## NCU09648 – Aldehyde dehydrogenase, Neurospora crassa

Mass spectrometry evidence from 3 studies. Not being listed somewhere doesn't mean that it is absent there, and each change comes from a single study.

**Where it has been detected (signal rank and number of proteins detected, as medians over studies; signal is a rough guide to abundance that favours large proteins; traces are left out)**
mycelium; no. 220 of 3600 (1 study)
conidia; no. 440 of 3600 (1 study)
cultured cells; no. 1300 of 3200 (2 studies, 920 to 1800)